Alpha-1,3-mannosyl-glycoprotein 4-beta-N-acetylglucosaminyltransferase B (MGAT4B) in Homo sapiens

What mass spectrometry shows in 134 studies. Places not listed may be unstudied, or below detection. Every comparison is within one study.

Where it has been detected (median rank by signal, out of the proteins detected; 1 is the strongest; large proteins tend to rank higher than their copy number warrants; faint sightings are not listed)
  MO3.13 cells [rank 800 of 2000 (1 study)]
  N/TERT-1 keratinocytes [rank 1900 of 6900 (1 study)]
  proximal tubular epithelial cells [rank 2100 of 6400 (1 study)]
  liver spheroids [rank 2300 of 5900 (1 study)]
  BT-20 cells [rank 2900 of 8100 (1 study)]
  valve interstitial cells [rank 2900 of 7600 (1 study)]
  ARPE-19 cells [rank 3000 of 8300 (1 study)]
  AsPC-1 cells [rank 2700 of 6700 (1 study)]
  lymphoma cell lines [rank 3300 of 9100 (1 study)]
  blood platelets [rank 2200 of 4100 (1 study)]
  Calu-3 cells [rank 3200 of 7400 (2 studies, 2700 to 3700)]
  platelets [rank 2100 of 3100 (1 study)]
  hepatocytes [rank 2400 of 4100 (1 study)]
  SW1463 cells [rank 3700 of 8600 (1 study)]
  astrocytes [rank 3000 of 5600 (1 study)]
  SK-MEL-28 cells [rank 4300 of 11000 (1 study)]
  K029A cells [rank 3500 of 6600 (1 study)]
  Caco-2 cells (Homo sapiens with Severe acute respiratory syndrome coronavirus 2) [rank 3700 of 7400 (1 study)]
  Hs 578T cells [rank 3300 of 5800 (1 study)]
  colon goblet cells [rank 3600 of 6800 (1 study)]
  Calu-3 cells (Homo sapiens with Severe acute respiratory syndrome coronavirus 2) [rank 3800 of 7400 (3 studies, 3300 to 3800)]
  SUM159PT cells [rank 3700 of 7200 (1 study)]
  patient-derived tumoroids [rank 3600 of 6600 (1 study)]
  Caco-2 cells [rank 3800 of 7400 (1 study)]
  cancer-associated fibroblasts [rank 3500 of 6400 (1 study)]
  colorectal cancer organoids [rank 3500 of 6200 (1 study)]
  astrocytes (Homo sapiens with Human immunodeficiency virus 1 with Severe acute respiratory syndrome coronavirus 2) [rank 3300 of 5600 (1 study)]
  H4 cells [rank 3300 of 5100 (1 study)]
  astrocytes (Homo sapiens with Severe acute respiratory syndrome coronavirus 2) [rank 3400 of 5600 (1 study)]
  Huh7 cells (Homo sapiens with SARS coronavirus) [rank 3700 of 6500 (1 study)]
  IMR-90 cells [rank 4000 of 7500 (1 study)]
  gastric cancer cell lines [rank 4000 of 7500 (1 study)]
  PANC-1 cells [rank 4300 of 8600 (1 study)]
  1BR3-hTERT cells [rank 4000 of 7400 (1 study)]
  dermal fibroblasts [rank 4100 of 7500 (2 studies)]
  hepatic stellate cells [rank 3800 of 6400 (1 study)]
  mesenchymal stem cells [rank 3800 of 6300 (1 study)]
  KM12C cells [rank 3900 of 6800 (1 study)]
  MIA PaCa-2 cells [rank 4200 of 7400 (2 studies, 3500 to 4800)]
  MDA-MB-231 cells [rank 4700 of 9300 (4 studies, 4500 to 6100)]
  cancer cell lines [rank 4000 of 6600 (1 study)]
  CD4+ T cells [rank 4300 of 7700 (1 study)]
  cholangiocytes [rank 4300 of 7500 (1 study)]
  HT-1080 cells [rank 4600 of 8500 (2 studies, 4000 to 5200)]
  SU.86.86 cells [rank 4500 of 7900 (1 study)]
  kidney tubular epithelial cells [rank 4800 of 9200 (1 study)]
  A549 cells (Homo sapiens with Simian adenovirus Y25 with Severe acute respiratory syndrome coronavirus 2) [rank 4000 of 6400 (1 study)]
  colon organoids [rank 4400 of 7500 (1 study)]
  LM2 cells [rank 4300 of 7100 (1 study)]
  Huh7 cells [rank 4500 of 7600 (5 studies, 3900 to 6500)]
  cortical organoids [rank 4000 of 6100 (1 study)]
  pericytes [rank 4200 of 6500 (1 study)]
  BT-549 cells [rank 4300 of 7000 (1 study)]
  Huh7 cells (Homo sapiens with Severe acute respiratory syndrome coronavirus 2) [rank 4500 of 7600 (1 study)]
  hTERT RPE-1 cells [rank 4600 of 7800 (2 studies, 3700 to 5500)]
  intestinal organoid monolayers (Homo sapiens with microbial community) [rank 4200 of 6300 (1 study)]
  RKO cells [rank 4500 of 7300 (1 study)]
  HT-29 cells [rank 5000 of 9100 (3 studies, 4300 to 5700)]
  KM12 cells [rank 4400 of 6700 (1 study)]
  OECM-1 cells [rank 4300 of 6700 (1 study)]
  HUVEC-CS cells [rank 4100 of 5900 (1 study)]
  pericytes (Homo sapiens with Severe acute respiratory syndrome coronavirus 2) [rank 4400 of 6500 (1 study)]
  pericytes (Homo sapiens with Human immunodeficiency virus 1 with Severe acute respiratory syndrome coronavirus 2) [rank 4400 of 6500 (1 study)]
  SK-N-BE(2) cells [rank 4700 of 7600 (1 study)]
  HFFF-TERT fibroblasts (Homo sapiens with Human betaherpesvirus 5) [rank 4800 of 7800 (1 study)]
  HAP1 cells [rank 4600 of 7100 (1 study)]
  skin organoid epidermis [rank 4600 of 7100 (1 study)]
  SNU-423 cells [rank 4500 of 6600 (1 study)]
  A549 cells (Homo sapiens with Influenza A virus) [rank 5200 of 8800 (2 studies, 4900 to 5400)]
  SW480 cells [rank 4600 of 6800 (2 studies, 3800 to 5400)]
  MFM223 and MDA-MB-231 cells [rank 4700 of 6900 (1 study)]
  22Rv1 cells [rank 4800 of 7300 (1 study)]
  A549 cells [rank 5000 of 8100 (4 studies, 4000 to 5500)]
  GP2d cells [rank 4600 of 6700 (1 study)]
  HFFF2 cells [rank 4600 of 6700 (1 study)]
  SW620 cells [rank 4600 of 6800 (1 study)]
  blood outgrowth endothelial cells [rank 5200 of 8300 (1 study)]
  KYSE-270 cells [rank 5200 of 8300 (1 study)]
  THP-1 macrophages [rank 4800 of 7100 (1 study)]
  BLM cells [rank 5000 of 7700 (1 study)]
  HepG2 cells [rank 5200 of 8200 (5 studies, 2700 to 6200)]
  fibroblasts [rank 5000 of 7600 (1 study)]
  LPS141 cells [rank 5200 of 8200 (1 study)]
  giant cell tumor of bone cells [rank 4900 of 7000 (1 study)]
  THP-1 macrophages (Homo sapiens with Vaccinia virus) [rank 4900 of 7200 (1 study)]
  MDA-MB-468 cells [rank 5500 of 8800 (2 studies, 4200 to 6800)]
  foreskin fibroblasts [rank 5500 of 8800 (1 study)]
  SK-MEL-2 cells [rank 5300 of 8000 (1 study)]
  induced pluripotent stem cells [rank 5300 of 8000 (1 study)]
  NCI-H2030 cells [rank 5300 of 7900 (1 study)]
  U2OS cells [rank 5500 of 8300 (2 studies, 4400 to 6600)]
  293T cells [rank 5200 of 7600 (1 study)]
  iPSC-derived retinal pigment epithelium [rank 5200 of 7600 (1 study)]
  293T cells (Homo sapiens with Severe acute respiratory syndrome coronavirus 2) [rank 5300 of 7600 (1 study)]
  MCF7 cells [rank 5500 of 8300 (5 studies, 3600 to 5900)]
  PSN1 cells [rank 5700 of 8900 (1 study)]
  SH-SY5Y cells [rank 5600 of 8400 (1 study)]
  A431 cells [rank 5500 of 7900 (1 study)]
  iPSC-derived macrophages [rank 5900 of 9100 (1 study)]
  NCI-H660 cells [rank 6100 of 9500 (1 study)]
  lung endothelial cells [rank 5800 of 8500 (1 study)]
  liver endothelial cells [rank 5800 of 8400 (1 study)]
  cardiac endothelial cells [rank 5800 of 8400 (1 study)]
  aortic endothelial cells [rank 6000 of 8600 (1 study)]
  embryoid bodies [rank 6600 of 9500 (1 study)]
  1321N1 cells [rank 7400 of 11000 (1 study)]

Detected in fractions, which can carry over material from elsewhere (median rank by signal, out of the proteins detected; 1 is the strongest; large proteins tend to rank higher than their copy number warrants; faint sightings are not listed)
  AsPC-1 cells, culture medium [rank 290 of 1300 (1 study)]
  ARPE-19 cells, early endosomes [rank 450 of 2600 (1 study)]
  glioblastoma cells, mitochondria-associated membranes [rank 1000 of 7500 (1 study)]
  ARPE-19 cells, late endosomes [rank 570 of 2400 (1 study)]
  iPSC-derived astrocytes, culture medium [rank 850 of 3100 (1 study)]

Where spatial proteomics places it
  Golgi apparatus [U2OS cells]
  Golgi apparatus, including endosome and lysosome [HCC827 cells, MCF7 cells, NCI-H322 cells]

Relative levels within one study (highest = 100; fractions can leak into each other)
  thyroid cancer cells 100, kidney cancer cell lines 87, biliary tract cancer cell lines 86, pancreas cancer cell lines 84, down to haematopoietic and lymphoid cancer cell lines 31
  BT-549 cells 100, HCC1937 cells 83, HCC1187 cells 75, HCC70 cells 74, down to HCC1954 cells 44
  CCRF-HSB-2 cells 100, MOLT-16 cells 79, TALL-104 cells 73, NALM-16 cells 73, down to 380 cells 18
  AsPC-1 cells 100, MIA PaCa-2 cells 48, HPAC cells 20, Panc 10.05 cells 7, down to SW1990 cells 6
  fractions of HEK293T cells: REEP5-positive ER membrane vesicles 100, microsomes 40, whole 27
  fractions of MDA-MB-231 cells: motile vesicles 100, large extracellular vesicles 88, small extracellular vesicles 60, blebbisomes 39

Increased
  human 1BR3-hTERT immortalized fibroblasts; 6 Gy irradiation (48 h) vs untreated, in PBRM1 knockout cells: 1.3x (n=2)
  10-week cortical organoids differentiated from human induced pluripotent stem cells vs human induced pluripotent stem cells (UCLiOO017-A-1 line); cortical organoids (IDMA medium) vs undifferentiated iPSCs: quantified only in IDMA organoid (n=3)
  cultured human cells; FBL knockdown vs scrambled control, 48 h: 1.6x (n=3)
  cultured human cells; FBL knockdown vs scrambled control, 96 h: 1.5x (n=3)
  human HCC827 lung adenocarcinoma cells; gefitinib-resistant HCC827/GR vs parental HCC827: 1.9x (n=3)
  human HMC3 microglial cells; Torin2 (24 h) vs DMSO: 2x (n=3)
  secreted proteins in serum-free conditioned medium of human HS-5 bone marrow stromal cells; LYN knockout vs wild type: quantified only in LYN KO (n=3)
  human HT-1080 fibrosarcoma cells; RSL3 vs vehicle (DMSO): 1.8x (n=3)
  human Huh7 hepatoma cells; 10 mM FAC vs untreated: 1.8x (n=4)
  human Huh7 hepatoma cells; 10 mM FAC with copper vs untreated: 2x (n=4)
  human iPSC-derived cardiomyocytes; day 60 vs day 5 of maturation, cTnC D65A mutant: 4.4x (n=3)
  human Ff-I01 iPSCs differentiated into hepatocyte-like cells in 2D culture; day 7 of differentiation vs day 0 iPSCs: 2.2x (n=3)
  human Ff-I01 iPSCs differentiated into hepatocyte-like cells in 2D culture; day 9 of differentiation vs day 0 iPSCs: 2x (n=3)
  human Ff-I01 iPSCs differentiated into hepatocyte-like cells in 2D culture; day 11 of differentiation vs day 0 iPSCs: 2.5x (n=3)
  human Ff-I01 iPSCs differentiated into hepatocyte-like cells in 2D culture; day 13 of differentiation vs day 0 iPSCs: 3.6x (n=3); this study has 2 more such comparisons
  human jejunal enteroids derived from adult stem cells; basal-out suspension culture vs Matrigel culture, both in differentiation medium for 6 days: 2.7x (n=4)
  human jejunal enteroids derived from adult stem cells; apical-out suspension culture vs Matrigel culture, both in differentiation medium for 6 days: 2.9x (n=4)
  lysosomes isolated by Lyso-IP from human K562 CRISPRi cells (total lysosomal extract); ATP6V1E1 knockdown vs non-targeting control: 1.7x (n=3)
  membrane proteins from human lung adenocarcinoma cell lines; CL1-5 cell line vs CL1-0 cell line: 3.7x (n=3)
  human MDA-MB-231 breast cancer cells; palbociclib (7 days) vs DMSO, in serum-containing medium: 1.9x (n=2)
  human MDA-MB-231 breast cancer cells; palbociclib (7 days) vs DMSO, serum-free medium for the last 24 h: 1.7x (n=3)
  human OV81.2 ovarian cancer cells; wheldone (1 µM, 24 h) vs DMSO: 1.7x (n=3)
  human induced pluripotent stem cell-derived retinal pigment epithelium monolayers; 48 h after enzymatic dissociation vs undissociated monolayer: 1.3x (n=3)
  human SK-MEL-2 melanoma cells; CDS2 knockout vs control sgRNA: 2x (n=4)
  human U251 glioblastoma cells under continuous temozolomide treatment; temozolomide for 10 days vs untreated: 1.6x (n=5)
  human UM-Chor1 chordoma cells expressing Cas9; TBXT-inhibiting DARPin D4 vs control DARPin E3_5, both with non-targeting sgRNA: 1.8x (n=3)
  human UM-Chor1 chordoma cells expressing Cas9; TBXT-inhibiting DARPin D4 vs control DARPin E3_5, both with IGFBP3 knockout: 1.8x (n=3)

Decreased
  human Calu-3 cells; SARS-CoV-2 infection (24 h) vs mock: 1.4x (n=3)
  patient-derived GNS166 glioma stem cells cultured as adherent neural stem cell cultures; 5 µM FRB44 vs untreated: 1.5x (n=4)
  H9 human embryonic stem cells differentiating into induced neurons by NGN2 induction; day 2 vs day 0 of neuronal differentiation: 1.5x (n=2)
  H9 human embryonic stem cells differentiating into induced neurons by NGN2 induction; day 4 vs day 0 of neuronal differentiation: 1.9x (n=2)
  H9 human embryonic stem cells differentiating into induced neurons by NGN2 induction; day 6 vs day 0 of neuronal differentiation: 2.1x (n=2)
  H9 human embryonic stem cells differentiating into induced neurons by NGN2 induction; day 8 vs day 0 of neuronal differentiation: 1.4x (n=2); this study has 2 more such comparisons
  human induced pluripotent stem cells 201B7 vs human dermal fibroblasts HDF1388 in culture; iPSC 201B7 vs parental dermal fibroblasts: 3.6x (n=3)
  human KOLF2.1J iPSCs differentiated into neurons in culture; day 3 of neuronal differentiation vs undifferentiated iPSCs: 1.9x (n=5)
  human K029A melanoma cells; chronic BRAF-inhibitor resistant vs parental, both DMSO-treated: 1.4x (n=3)
  human K029A melanoma cells; pitavastatin plus GGPP vs pitavastatin alone, in BRAF-inhibitor resistant cells: 1.4x (n=3)
  immortalized human KM155C25 skeletal muscle satellite cells; differentiation day 1 (24 h) vs proliferating myoblasts (day -1): 1.3x (n=3)
  early-stage non-small cell lung cancer tumours; large cell neuroendocrine carcinoma vs adenocarcinoma: 1.4x (n=10)
  human MCF-7 breast cancer cells FACS-sorted from 3D spheroids; co-culture with neural progenitor cells vs spheroids alone: 1.3x (n=4)
  human RPE1 cells arrested in G1 with palbociclib; palbociclib alone (enlarged) vs palbociclib plus Torin1 for 6 days: 1.4x (n=3)
  human RPE1 cells arrested in G1 with palbociclib; enlarged cells vs contact-inhibited cells, both in palbociclib for 6 days: 1.5x (n=3)
  in vitro differentiated human SGBS adipocytes; 10 µM TBBPA vs DMSO (8 days): 2.1x (n=4)

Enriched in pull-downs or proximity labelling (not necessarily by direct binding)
  anti-FLAG pull-downs from human HaCaT keratinocytes expressing FLAG-tagged dengue virus envelope protein; wild-type envelope pull-down vs control pull-down: quantified only in HaCaT WT E (n=3)
  anti-FLAG pull-downs from human HaCaT keratinocytes expressing FLAG-tagged dengue virus envelope protein; E273T envelope pull-down vs control pull-down: quantified only in HaCaT E273T (n=3)
  anti-FLAG pull-downs from human Huh7 cells expressing FLAG-tagged dengue virus envelope protein; wild-type envelope pull-down vs control pull-down: quantified only in Huh7 WT E (n=3)
  anti-FLAG pull-downs from human Huh7 cells expressing FLAG-tagged dengue virus envelope protein; E273T envelope pull-down vs control pull-down: quantified only in Huh7 E273T (n=3)

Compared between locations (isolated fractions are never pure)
  Homo sapiens A549 cells; late vs early endosomes, infected without amphotericin B: 3.2x lower (n=3)
  Homo sapiens cardiac progenitor cells extracellular vesicles; P1 subpopulation vs unfractionated bulk sEVs: 2.3x lower (n=4)
  small extracellular vesicles from human cardiac progenitor cell cultures, SEC-separated; P1 vs P2 subpopulation: 2x lower (n=4)
  Homo sapiens CD4+ T cells; membrane/organelle fraction vs cytosol, resting cells: 3.8x higher (n=3)
  Homo sapiens foreskin fibroblasts; nuclear vs cytoplasmic fraction, mock-infected: 4.7x higher (n=3)
  extracellular vesicles from human MDA-MB-231 breast cancer cells; MoVes vs small EVs: 1.7x higher (n=3)
  Homo sapiens; ductal organoids vs exocrine tissue: 3.8x lower (n=2)